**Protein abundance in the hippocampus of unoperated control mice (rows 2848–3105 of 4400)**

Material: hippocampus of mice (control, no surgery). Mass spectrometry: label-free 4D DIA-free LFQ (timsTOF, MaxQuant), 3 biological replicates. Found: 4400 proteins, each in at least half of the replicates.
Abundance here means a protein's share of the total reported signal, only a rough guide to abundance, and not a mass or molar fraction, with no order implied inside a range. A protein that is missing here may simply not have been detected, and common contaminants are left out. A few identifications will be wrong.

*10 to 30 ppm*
Aacs; Aamdc; Acbd6; Acsf3; Actl6b; Adcy5; Adgrb2; Agap1; Ago1; Agpat5; Akr1b7; Akt1; Ankrd28; Anp32e; Anpep; Ap3s2; Apip; Arfgap2; Arhgef17; Arl2.
Asph; Asphd2; Atl3; Atxn2; Becn1; C2cd5; Cacna2d2; Cacng2; Cbr4; Ccdc92; Cd34; Cdc42ep1; Cdh10; Cdk16; Cdkn1b; Cherp; Chid1; Chm; Chmp7; Clvs2.
Cnot9; Coq3; Coq8a; Cpped1; Cpt2; Cr1l; Creld1; Csnk1a1; Ctsl; Ctss; Dap3; Dctn5; Dcun1d1; Ddx42; Ddx46; Dek; Dennd10; Dgkd; Dgkq; Dhcr7.
Dhx30; Dpp8; Dynlt3; Efnb3; Efr3a; Ehd4; Eif1a; Eif2a; Eif2b1; Eif6; Elavl3; Elp2; Emc2; Emc8; Eps8; Ermp1; Fam120c; Fam131b; Fam81a; Fbxo22.
Fga; Fibp; Fsd1l; G3bp1; Gatad2b; Gcat; Gde1; Gid8; Gipc1; Glyr1; Golga7; Gpsm1; Gys1; H1-1; Hscb; Hspb1; Hypk; Igbp1; Ildr2; Ilkap.
Ilvbl; Inpp5f; Ipo4; Iqgap1; Isca2; Itgb8; Jph3; Jup; Kdsr; Klhl22; Lamtor5; Lrrc40; Lrrtm1; Lsm8; Lzic; Lzts3; Macrod2; Magi1; Magi3; Mesd.
Metap1; Mettl26; Mindy2; Mocs3; Mon2; Mrpl37; Mrps23; Mrps30; Mrrf; Msrb2; Mt1; Mt2; Mtatp6; Mtmr9; Myg1; Mylk; Naa50; Nat14; Nav1; Nck1.
Ndel1; Nf2; Nhsl2; Nid2; Nipa1; Noct; Nrp2; Nt5m; Ntrk3; Nudcd3; Nup155; Nup85; Osbpl10; Pabpn1; Pafah1b3; Palmd; Pcm1; Pdxdc1; Pex11b; Pfdn1.
Pfdn6; Pfkfb2; Pgam2; Pgam5; Pigs; Pkia; Plpp6; Pmm2; Ppil1; Ppm1g; Ppp2r2d; Prkag1; Prkra; Prpf6; Ptbp1; Pten; Ptgr2; Ptgr3; Ptp4a2; Ptpmt1.
Ptprg; Ptprj; Ester hydrolase C11orf54 homolog (Q91V76); Rab22a; Rabgef1; Rad23a; Ralgapb; Rbfox3; Rbm8a; Rcan1; Rhot2; Rimoc1; Rin1; Rmdn1; Rnf123; Rnf7; Rnps1; Robo2; Rps15; Rrbp1.
Rtn4ip1; Sarm1; Sars2; Sdr39u1; Sec11c; Selenom; Serpina1d; Serpini1; Sf3b5; Sf3b6; Sh2d5; Shisa4; Slc12a6; Slc30a1; Slc4a1; Slc7a5; Sltm; Smc3; Smcr8; Snap29.
Sncg; Snrpc; Sphkap; Srp14; Srprb; Srsf4; Ssbp1; Stk38l; Stt3a; Stx6; Syap1; Syt5; Tbce; Tcerg1; Tesc; Thyn1; Timm8b; Tmem222; Tmem263; Tpp1.
Tra2a; Trappc5; Trappc6b; Triap1; Ttc1; Ube4a; Ubfd1; Uros; Usp11; Vamp3; Vamp7; Vps35l; Vps4b; Vti1a; Xpo5; Yars2; Znf365; Zzef1.